Proteome of coral probiotic Ruegeria strain MC10-B4 cells in filtered seawater control (rows 1–338 of 3050)

Ruegeria strain MC10-B4 belongs to a coral-associated lineage whose genomes show signs of decay linked to emerging host dependency, and it can persistently colonize coral tissue. Exponential-phase cultures were exposed for 4 hours to autoclaved, 0.22 µm-filtered seawater, the control condition for a coral-extract exposure. Whole-cell proteins were then measured by label-free mass spectrometry.

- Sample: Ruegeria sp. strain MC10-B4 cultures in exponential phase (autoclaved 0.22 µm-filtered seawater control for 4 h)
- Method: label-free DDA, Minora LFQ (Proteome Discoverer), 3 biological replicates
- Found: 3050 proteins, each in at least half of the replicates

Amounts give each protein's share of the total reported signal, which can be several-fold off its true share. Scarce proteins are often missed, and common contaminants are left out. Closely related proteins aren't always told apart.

| rank | gene or accession | protein | amount (ppm) |
| --- | --- | --- | --- |
| 1 | B4_00057 | Porin | 98000 |
| 2 | B4_00666 | 60 kDa chaperonin 1 | 90000 |
| 3 | B4_02970 | Elongation factor Tu | 16000 |
| 4 | B4_01148 | Putative amino-acid ABC transporter-binding protein YhdW | 13000 |
| 5 | B4_02095 | hypothetical protein | 11000 |
| 6 | B4_04659 | hypothetical protein | 11000 |
| 7 | B4_02035 | Protein SphX | 11000 |
| 8 | BG7_02131 | DNA-binding protein HU | 10000 |
| 9 | A5_00361 | hypothetical protein | 9700 |
| 10 | B4_03539 | Polyribonucleotide nucleotidyltransferase | 7600 |
| 11 | A5_02368 | Protein SphX | 7600 |
| 12 | B4_00172 | DNA-directed RNA polymerase subunit beta | 7600 |
| 13 | BG7_00192 | hypothetical protein | 7300 |
| 14 | B4_00647 | ATP synthase subunit alpha | 7100 |
| 15 | A5_04079 | Periplasmic murein peptide-binding protein | 7000 |
| 16 | B4_04377 | Chaperone protein DnaK | 7000 |
| 17 | B4_04756 | Chaperone protein ClpB | 6600 |
| 18 | B4_03382 | Bacterioferritin | 6000 |
| 19 | B4_00174 | DNA-directed RNA polymerase subunit beta' | 5800 |
| 20 | B4_04282 | Periplasmic murein peptide-binding protein | 5700 |
| 21 | B4_00884 | Vitamin B12-binding protein | 5300 |
| 22 | B4_00619 | Vitamin B12 transporter BtuB | 5100 |
| 23 | B4_03543 | Peroxiredoxin | 5000 |
| 24 | B4_00182 | Elongation factor G | 4600 |
| 25 | B4_05097 | HTH-type transcriptional regulator CynR | 4600 |
| 26 | A5_01467 | ATP synthase subunit beta | 4500 |
| 27 | B4_04747 | Iron uptake protein A1 | 4500 |
| 28 | B4_02807 | Peptidoglycan-associated lipoprotein | 4400 |
| 29 | B4_03871 | Periplasmic dipeptide transport protein | 4300 |
| 30 | B4_02894 | 30S ribosomal protein S1 | 4200 |
| 31 | B4_02505 | Glutamine synthetase | 4100 |
| 32 | A5_01865 | hypothetical protein | 4100 |
| 33 | B4_00558 | sn-glycerol-3-phosphate-binding periplasmic protein UgpB | 3900 |
| 34 | A5_00154 | Succinate-semialdehyde dehydrogenase | 3800 |
| 35 | B4_02965 | putative phosphite transport system-binding protein PtxB | 3700 |
| 36 | B4_00649 | ATP synthase subunit beta | 3500 |
| 37 | B4_01710 | Tungstate-binding protein TupA | 3400 |
| 38 | B4_01691 | O-acetyl-L-homoserine sulfhydrylase | 3300 |
| 39 | B4_03858 | Acetyl-CoA acetyltransferase | 3200 |
| 40 | B4_02116 | hypothetical protein | 3000 |
| 41 | B4_04511 | DNA-binding protein HU | 2900 |
| 42 | B4_01369 | Glutathione-binding protein GsiB | 2900 |
| 43 | B4_00631 | 30S ribosomal protein S4 | 2900 |
| 44 | A5_02350 | 30S ribosomal protein S2 | 2900 |
| 45 | B4_01598 | Modulator of FtsH protease HflC | 2600 |
| 46 | BG7_01331 | Electron transfer flavoprotein subunit beta | 2600 |
| 47 | B4_01140 | DNA-directed RNA polymerase subunit alpha | 2600 |
| 48 | B4_00980 | Glutathione-binding protein GsiB | 2600 |
| 49 | B4_01640 | Ketol-acid reductoisomerase (NADP(+)) | 2500 |
| 50 | B4_00188 | 50S ribosomal protein L3 | 2500 |
| 51 | B4_03380 | hypothetical protein | 2400 |
| 52 | B4_01101 | Pyruvate carboxylase | 2400 |
| 53 | B4_02307 | cytosol aminopeptidase | 2400 |
| 54 | B4_01267 | Outer membrane efflux protein BepC | 2400 |
| 55 | A5_03656 | Malate dehydrogenase | 2400 |
| 56 | B4_04898 | Putrescine--pyruvate aminotransferase | 2300 |
| 57 | A5_02185 | C4-dicarboxylate-binding periplasmic protein DctP | 2200 |
| 58 | B4_01992 | Manganese-binding lipoprotein MntA | 2100 |
| 59 | A5_00912 | 30S ribosomal protein S7 | 2100 |
| 60 | B4_02411 | Monocarboxylate 2-oxoacid-binding periplasmic protein | 2100 |
| 61 | B4_03857 | 3-oxoacyl-[acyl-carrier-protein] reductase FabG | 2100 |
| 62 | B4_01544 | Glutamate dehydrogenase | 2100 |
| 63 | B4_04429 | Transcription termination factor Rho | 2100 |
| 64 | B4_02031 | Phosphate-specific transport system accessory protein PhoU | 2100 |
| 65 | B4_03544 | 3-succinoylsemialdehyde-pyridine dehydrogenase | 2000 |
| 66 | B4_04726 | Beta-ketothiolase BktB | 2000 |
| 67 | B4_04848 | Glycine dehydrogenase (decarboxylating) | 2000 |
| 68 | BG7_03436 | Monocarboxylate 2-oxoacid-binding periplasmic protein | 2000 |
| 69 | B4_00665 | 10 kDa chaperonin 1 | 2000 |
| 70 | B4_02502 | hypothetical protein | 1900 |
| 71 | B4_02825 | ATP-dependent zinc metalloprotease FtsH | 1900 |
| 72 | B4_01991 | Manganese transport system ATP-binding protein MntB | 1900 |
| 73 | B4_02168 | Citrate synthase | 1800 |
| 74 | B4_04628 | Benzaldehyde dehydrogenase YfmT | 1800 |
| 75 | B4_02218 | hypothetical protein | 1800 |
| 76 | A5_03275 | ATP-dependent Clp protease proteolytic subunit | 1800 |
| 77 | B4_02456 | Dihydrolipoyllysine-residue acetyltransferase component of pyruvate dehydrogenase complex | 1700 |
| 78 | B4_01671 | Oligoendopeptidase F, plasmid | 1700 |
| 79 | B4_01866 | Lon protease | 1700 |
| 80 | B4_02497 | hypothetical protein | 1700 |
| 81 | A5_00941 | 30S ribosomal protein S5 | 1700 |
| 82 | B4_03138 | hypothetical protein | 1700 |
| 83 | B4_04467 | Adenosylhomocysteinase | 1600 |
| 84 | A5_01304 | Electron transfer flavoprotein subunit alpha | 1600 |
| 85 | A5_02076 | Nucleoside diphosphate kinase | 1600 |
| 86 | B4_03182 | hypothetical protein | 1600 |
| 87 | B4_00679 | putative bifunctional SAT/APS kinase | 1600 |
| 88 | B4_04577 | Nitrite reductase | 1600 |
| 89 | A5_03682 | 3-oxoacyl-[acyl-carrier-protein] reductase FabG | 1600 |
| 90 | B4_02526 | Aconitate hydratase A | 1600 |
| 91 | B4_02493 | Protein YceI | 1600 |
| 92 | B4_02577 | P-loop guanosine triphosphatase YjiA | 1600 |
| 93 | B4_02029 | Acyl-CoA dehydrogenase | 1600 |
| 94 | B4_02701 | Biotin carboxylase | 1600 |
| 95 | B4_01831 | hypothetical protein | 1600 |
| 96 | B4_02823 | Formate--tetrahydrofolate ligase | 1500 |
| 97 | B4_02616 | Trifunctional nucleotide phosphoesterase protein YfkN | 1500 |
| 98 | B4_04734 | Beta sliding clamp | 1500 |
| 99 | B4_01686 | 4-hydroxyphenylpyruvate dioxygenase | 1500 |
| 100 | B4_01622 | hypothetical protein | 1500 |
| 101 | B4_00209 | 30S ribosomal protein S8 | 1500 |
| 102 | B4_03890 | 2-oxoglutarate dehydrogenase E1 component | 1500 |
| 103 | A5_01481 | 10 kDa chaperonin 1 | 1500 |
| 104 | B4_02045 | hypothetical protein | 1500 |
| 105 | B4_00409 | 4-methylaminobutanoate oxidase (formaldehyde-forming) | 1500 |
| 106 | B4_03708 | Alanine dehydrogenase | 1500 |
| 107 | B4_04286 | UTP--glucose-1-phosphate uridylyltransferase | 1400 |
| 108 | B4_03315 | Outer membrane transporter protein TsaT | 1400 |
| 109 | BG7_00137 | hypothetical protein | 1400 |
| 110 | B4_02501 | Trigger factor | 1400 |
| 111 | B4_02018 | Elongation factor Ts | 1400 |
| 112 | B4_01819 | Peroxiredoxin | 1400 |
| 113 | B4_02651 | Serine hydroxymethyltransferase 2 | 1300 |
| 114 | A5_01423 | Purine-binding protein | 1300 |
| 115 | B4_02325 | Enolase | 1300 |
| 116 | B4_04540 | hypothetical protein | 1300 |
| 117 | A5_02283 | Outer membrane protein assembly factor BamA | 1300 |
| 118 | B4_02555 | Superoxide dismutase | 1300 |
| 119 | B4_04699 | Ribosome hibernation promotion factor | 1300 |
| 120 | A5_03657 | Succinate--CoA ligase | 1300 |
| 121 | B4_02633 | Fatty acid oxidation complex subunit alpha | 1300 |
| 122 | B4_01881 | Putative 3-oxopropanoate dehydrogenase | 1300 |
| 123 | B4_04592 | Nitrous-oxide reductase | 1300 |
| 124 | B4_02082 | Alanine--tRNA ligase | 1300 |
| 125 | A5_02800 | Superoxide dismutase | 1300 |
| 126 | B4_03886 | Dihydrolipoyl dehydrogenase 3 | 1300 |
| 127 | A5_00900 | 50S ribosomal protein L11 | 1200 |
| 128 | A5_00885 | hypothetical protein | 1200 |
| 129 | B4_01139 | 30S ribosomal protein S11 | 1200 |
| 130 | B4_02916 | 3-oxoacyl-[acyl-carrier-protein] synthase 1 | 1200 |
| 131 | B4_03910 | Succinate dehydrogenase flavoprotein subunit | 1200 |
| 132 | A5_00924 | 50S ribosomal protein L2 | 1200 |
| 133 | B4_02538 | Sec translocon accessory complex subunit YajC | 1200 |
| 134 | B4_02917 | Enoyl-[acyl-carrier-protein] reductase | 1200 |
| 135 | B4_01987 | 30S ribosomal protein S9 | 1200 |
| 136 | A5_00918 | 30S ribosomal protein S10 | 1200 |
| 137 | B4_00164 | L-lactate dehydrogenase | 1200 |
| 138 | B4_01836 | Carbon monoxide dehydrogenase large chain | 1200 |
| 139 | BG7_01318 | putative phosphite transport system-binding protein PtxB | 1200 |
| 140 | B4_04660 | Glutarate-semialdehyde dehydrogenase | 1200 |
| 141 | B4_01929 | Fructose-bisphosphate aldolase class 1 | 1200 |
| 142 | B4_00115 | Sulfoacetaldehyde acetyltransferase | 1200 |
| 143 | B4_02484 | 3-oxoacyl-[acyl-carrier-protein] synthase 2 | 1200 |
| 144 | B4_03489 | NAD/NADP-dependent betaine aldehyde dehydrogenase | 1200 |
| 145 | A5_03227 | Heme-binding protein A | 1100 |
| 146 | B4_00196 | 30S ribosomal protein S3 | 1100 |
| 147 | B4_01597 | hypothetical protein | 1100 |
| 148 | B4_03088 | Homogentisate 1,2-dioxygenase | 1100 |
| 149 | B4_03103 | 50S ribosomal protein L20 | 1100 |
| 150 | A5_00926 | 50S ribosomal protein L22 | 1100 |
| 151 | B4_03016 | hypothetical protein | 1100 |
| 152 | B4_03122 | Tn3 family transposase TnXax1 | 1100 |
| 153 | B4_02520 | Adenylosuccinate lyase | 1100 |
| 154 | B4_00820 | Inosine-5'-monophosphate dehydrogenase | 1100 |
| 155 | B4_02435 | Dihydrolipoyl dehydrogenase | 1100 |
| 156 | A5_00859 | hypothetical protein | 1100 |
| 157 | B4_04553 | Aspartate-semialdehyde dehydrogenase 2 | 1100 |
| 158 | A5_04134 | Isocitrate dehydrogenase | 1100 |
| 159 | A5_00901 | 50S ribosomal protein L1 | 1100 |
| 160 | B4_00915 | Isocitrate dehydrogenase | 1100 |
| 161 | B4_00741 | Bifunctional protein PutA | 1100 |
| 162 | B4_03760 | hypothetical protein | 1100 |
| 163 | B4_01436 | NADH-quinone oxidoreductase chain 3 | 1100 |
| 164 | B4_03629 | Heme-binding protein A | 1100 |
| 165 | A5_00939 | 50S ribosomal protein L6 | 1100 |
| 166 | A5_01813 | Outer membrane efflux protein BepC | 1100 |
| 167 | A5_00934 | 50S ribosomal protein L14 | 1100 |
| 168 | B4_01689 | 26 kDa periplasmic immunogenic protein | 1000 |
| 169 | B4_04765 | hypothetical protein | 1000 |
| 170 | A5_02365 | Phosphate import ATP-binding protein PstB | 1000 |
| 171 | B4_04437 | hypothetical protein | 1000 |
| 172 | B4_04528 | Catalase-peroxidase | 1000 |
| 173 | B4_00287 | hypothetical protein | 1000 |
| 174 | B4_01583 | Adenylosuccinate synthetase | 1000 |
| 175 | B4_01788 | Cysteine synthase | 1000 |
| 176 | B4_02489 | 3-oxoacyl-[acyl-carrier-protein] reductase FabG | 1000 |
| 177 | B4_00898 | Spermidine/putrescine-binding periplasmic protein | 1000 |
| 178 | B4_00106 | 4-hydroxy-tetrahydrodipicolinate synthase | 990 |
| 179 | B4_00703 | Carbamoyl-phosphate synthase large chain | 980 |
| 180 | B4_01313 | hypothetical protein | 980 |
| 181 | A5_00920 | 50S ribosomal protein L4 | 970 |
| 182 | B4_03115 | L-malyl-CoA/beta-methylmalyl-CoA lyase | 970 |
| 183 | A5_00066 | Translation initiation factor IF-2 | 970 |
| 184 | B4_01340 | Aerobic cobaltochelatase subunit CobS | 970 |
| 185 | B4_02434 | Succinyl-diaminopimelate desuccinylase | 950 |
| 186 | A5_00936 | 50S ribosomal protein L5 | 940 |
| 187 | B4_00646 | ATP synthase subunit delta | 940 |
| 188 | B4_01535 | Fructose-1,6-bisphosphatase class 2 | 940 |
| 189 | A5_03594 | Cell shape-determining protein MreB | 930 |
| 190 | B4_04444 | ATP-dependent protease ATPase subunit HslU | 920 |
| 191 | B4_03387 | Carboxynorspermidine synthase | 920 |
| 192 | A5_02630 | Integration host factor subunit alpha | 920 |
| 193 | B4_01886 | Glyceraldehyde-3-phosphate dehydrogenase | 900 |
| 194 | B4_04496 | hypothetical protein | 890 |
| 195 | B4_03893 | Succinate--CoA ligase | 890 |
| 196 | B4_04359 | Protein translocase subunit SecA | 880 |
| 197 | A5_02164 | hypothetical protein | 880 |
| 198 | B4_03633 | Alpha-ketoglutaric semialdehyde dehydrogenase 2 | 870 |
| 199 | B4_04715 | Transcription termination/antitermination protein NusA | 870 |
| 200 | B4_02541 | hypothetical protein | 860 |
| 201 | B4_01138 | 30S ribosomal protein S13 | 860 |
| 202 | B4_04776 | S-(hydroxymethyl)glutathione dehydrogenase | 860 |
| 203 | B4_01303 | Threonine--tRNA ligase | 860 |
| 204 | B4_03106 | hypothetical protein | 850 |
| 205 | B4_02544 | Outer membrane protein assembly factor BamB | 850 |
| 206 | B4_00194 | 30S ribosomal protein S19 | 850 |
| 207 | B4_03904 | Mesaconyl-CoA hydratase | 850 |
| 208 | B4_02829 | Tol-Pal system protein TolB | 850 |
| 209 | B4_00972 | Long-chain-fatty-acid--CoA ligase | 850 |
| 210 | B4_01596 | Glutathione amide reductase | 840 |
| 211 | B4_00399 | hypothetical protein | 840 |
| 212 | A5_03661 | Dihydrolipoyllysine-residue succinyltransferase component of 2-oxoglutarate dehydrogenase complex | 830 |
| 213 | BG7_01685 | 3-oxoacyl-[acyl-carrier-protein] reductase FabG | 830 |
| 214 | A5_02666 | Monocarboxylate 2-oxoacid-binding periplasmic protein | 830 |
| 215 | B4_05381 | Ribonucleoside-diphosphate reductase subunit alpha 2 | 830 |
| 216 | B4_03099 | Hypotaurine/taurine--pyruvate aminotransferase | 820 |
| 217 | A5_01294 | Phosphoenolpyruvate carboxykinase (ATP) | 820 |
| 218 | BG7_03399 | hypothetical protein | 810 |
| 219 | BG7_04056 | Heme-binding protein A | 810 |
| 220 | B4_02565 | hypothetical protein | 810 |
| 221 | A5_00119 | hypothetical protein | 800 |
| 222 | B4_01134 | 50S ribosomal protein L15 | 800 |
| 223 | B4_02259 | hypothetical protein | 800 |
| 224 | A5_02832 | Transcriptional repressor NrdR | 800 |
| 225 | A5_01578 | TelA-like protein | 800 |
| 226 | B4_02453 | Acetoin:2,6-dichlorophenolindophenol oxidoreductase subunit alpha | 800 |
| 227 | B4_01779 | hypothetical protein | 800 |
| 228 | B4_04627 | Malonate-semialdehyde dehydrogenase | 780 |
| 229 | B4_00207 | 50S ribosomal protein L5 | 780 |
| 230 | B4_03919 | Crotonyl-CoA carboxylase/reductase | 780 |
| 231 | A5_00142 | 3-isopropylmalate dehydrogenase | 780 |
| 232 | A5_00911 | 30S ribosomal protein S12 | 780 |
| 233 | B4_04826 | hypothetical protein | 770 |
| 234 | A5_02308 | 50S ribosomal protein L13 | 770 |
| 235 | A5_02196 | Protein QmcA | 770 |
| 236 | B4_02030 | Phosphate regulon transcriptional regulatory protein PhoB | 770 |
| 237 | B4_00989 | TelA-like protein | 770 |
| 238 | B4_00247 | Respiratory nitrate reductase 1 alpha chain | 770 |
| 239 | B4_04435 | Protein-export protein SecB | 760 |
| 240 | B4_03897 | Malate dehydrogenase | 760 |
| 241 | B4_00643 | ATP-dependent Clp protease ATP-binding subunit ClpA | 750 |
| 242 | B4_01986 | 50S ribosomal protein L13 | 750 |
| 243 | B4_00648 | ATP synthase gamma chain | 750 |
| 244 | B4_02418 | hypothetical protein | 740 |
| 245 | B4_04881 | 2,3,4,5-tetrahydropyridine-2,6-dicarboxylate N-succinyltransferase | 740 |
| 246 | B4_01960 | Outer membrane protein assembly factor BamA | 730 |
| 247 | B4_04635 | Aromatic-amino-acid aminotransferase | 730 |
| 248 | B4_03669 | hypothetical protein | 720 |
| 249 | B4_02723 | hypothetical protein | 720 |
| 250 | B4_00141 | hypothetical protein | 720 |
| 251 | BG7_04110 | hypothetical protein | 720 |
| 252 | B4_03872 | Glutathione-binding protein GsiB | 710 |
| 253 | B4_01571 | Nopaline-binding periplasmic protein | 710 |
| 254 | B4_02088 | Inosine-5'-monophosphate dehydrogenase | 710 |
| 255 | B4_01368 | hypothetical protein | 710 |
| 256 | B4_01045 | Carbamoyl-phosphate synthase large chain | 710 |
| 257 | B4_04402 | Argininosuccinate synthase | 710 |
| 258 | B4_02979 | Electron transfer flavoprotein subunit alpha | 710 |
| 259 | B4_00512 | hypothetical protein | 700 |
| 260 | B4_02167 | Glutamate--tRNA ligase | 700 |
| 261 | B4_02631 | Putative acyltransferase | 700 |
| 262 | B4_02069 | putative ATP-dependent transporter SufC | 700 |
| 263 | B4_02843 | Transaldolase | 700 |
| 264 | B4_00727 | Phosphomannomutase/phosphoglucomutase | 700 |
| 265 | BG7_00551 | Nopaline-binding periplasmic protein | 690 |
| 266 | B4_01600 | Periplasmic serine endoprotease DegP | 690 |
| 267 | B4_01993 | Leucine-, isoleucine-, valine-, threonine-, and alanine-binding protein | 690 |
| 268 | B4_01643 | hypothetical protein | 680 |
| 269 | A5_02099 | hypothetical protein | 670 |
| 270 | A5_02474 | Citrate synthase | 670 |
| 271 | B4_03714 | Phenylalanine--tRNA ligase beta subunit | 660 |
| 272 | B4_02454 | 1-deoxy-D-xylulose-5-phosphate synthase | 660 |
| 273 | B4_05547 | hypothetical protein | 660 |
| 274 | B4_04285 | Glutathione import ATP-binding protein GsiA | 660 |
| 275 | B4_01853 | C4-dicarboxylate-binding periplasmic protein DctP | 660 |
| 276 | A5_02460 | Enoyl-[acyl-carrier-protein] reductase | 660 |
| 277 | B4_04259 | Bifunctional aspartate aminotransferase and L-aspartate beta-decarboxylase | 660 |
| 278 | B4_01951 | Acrylyl-CoA reductase AcuI | 650 |
| 279 | B4_01129 | Outer membrane protein assembly factor BamD | 650 |
| 280 | B4_04792 | hypothetical protein | 650 |
| 281 | B4_00229 | hypothetical protein | 650 |
| 282 | B4_02495 | 30S ribosomal protein S6 | 650 |
| 283 | B4_02017 | 30S ribosomal protein S2 | 650 |
| 284 | B4_00151 | hypothetical protein | 640 |
| 285 | A5_02837 | RNA polymerase sigma factor RpoD | 640 |
| 286 | B4_01427 | NADH-quinone oxidoreductase subunit D | 640 |
| 287 | B4_01959 | Outer membrane protein assembly factor BamA | 640 |
| 288 | A5_00928 | 50S ribosomal protein L16 | 640 |
| 289 | B4_04812 | Cytochrome c-551 | 630 |
| 290 | B4_01812 | GMP synthase [glutamine-hydrolyzing] | 630 |
| 291 | B4_00403 | Bacterial non-heme ferritin | 630 |
| 292 | A5_01466 | ATP synthase gamma chain | 630 |
| 293 | B4_02165 | LexA repressor | 630 |
| 294 | B4_01294 | Flavin-dependent thymidylate synthase | 630 |
| 295 | A5_02052 | Ornithine cyclodeaminase | 620 |
| 296 | B4_01720 | Acetyl-coenzyme A synthetase | 620 |
| 297 | B4_02903 | S-adenosylmethionine synthase | 610 |
| 298 | B4_01536 | Homoserine dehydrogenase | 610 |
| 299 | B4_03931 | Membrane lipoprotein TmpC | 610 |
| 300 | B4_03662 | hypothetical protein | 610 |
| 301 | B4_01329 | hypothetical protein | 610 |
| 302 | B4_01781 | Uridylate kinase | 600 |
| 303 | A5_03395 | Transaldolase | 600 |
| 304 | B4_02849 | Isoleucine--tRNA ligase | 600 |
| 305 | B4_02074 | hypothetical protein | 600 |
| 306 | B4_01694 | NAD-dependent dihydropyrimidine dehydrogenase subunit PreT | 600 |
| 307 | B4_02032 | Phosphate import ATP-binding protein PstB | 590 |
| 308 | B4_00299 | Type I secretion system membrane fusion protein PrsE | 590 |
| 309 | B4_00211 | 50S ribosomal protein L18 | 590 |
| 310 | B4_01727 | hypothetical protein | 590 |
| 311 | A5_03435 | 50S ribosomal protein L25 | 590 |
| 312 | B4_00046 | Glucose 1-dehydrogenase | 580 |
| 313 | B4_03092 | hypothetical protein | 580 |
| 314 | B4_02155 | Peptidyl-prolyl cis-trans isomerase D | 580 |
| 315 | B4_03093 | 3-(3-hydroxy-phenyl)propionate/3-hydroxycinnamic acid hydroxylase | 580 |
| 316 | B4_01006 | hypothetical protein | 570 |
| 317 | B4_04037 | hypothetical protein | 570 |
| 318 | B4_00933 | dTDP-4-dehydro-2,6-dideoxy-D-glucose 3-dehydratase | 570 |
| 319 | A5_01849 | Flavin-dependent thymidylate synthase | 570 |
| 320 | B4_01360 | NAD(P) transhydrogenase subunit alpha | 570 |
| 321 | B4_02004 | hypothetical protein | 560 |
| 322 | B4_00295 | hypothetical protein | 560 |
| 323 | B4_00653 | Ribose-phosphate pyrophosphokinase | 550 |
| 324 | B4_03079 | 50S ribosomal protein L19 | 550 |
| 325 | B4_00150 | hypothetical protein | 550 |
| 326 | B4_01891 | Transketolase | 550 |
| 327 | B4_04344 | 2-oxoisovalerate dehydrogenase subunit alpha | 550 |
| 328 | BG7_00064 | Outer membrane protein assembly factor BamA | 550 |
| 329 | B4_02451 | Bifunctional PGK/TIM | 550 |
| 330 | B4_03050 | ATP synthase subunit b | 550 |
| 331 | B4_00715 | Putative NAD(P)H nitroreductase YdjA | 540 |
| 332 | B4_01154 | Acetylglutamate kinase | 540 |
| 333 | B4_00815 | Na(+)-translocating NADH-quinone reductase subunit F | 540 |
| 334 | B4_01429 | hypothetical protein | 540 |
| 335 | B4_02365 | hypothetical protein | 540 |
| 336 | B4_01000 | Glutamyl-tRNA(Gln) amidotransferase subunit A | 540 |
| 337 | B4_02797 | DNA topoisomerase 1 | 540 |
| 338 | B4_01320 | Gamma-glutamylputrescine synthetase PuuA | 530 |

A porin and the 60 kDa chaperonin dominate, followed by elongation factor Tu and periplasmic binding proteins. Vitamin B12 uptake proteins (a B12-binding protein and the BtuB transporter) and the iron uptake protein A1 are among the abundant proteins, as is bacterioferritin. Some identifiers come from sister strains' genomes because peptides shared between orthologs were assigned to them.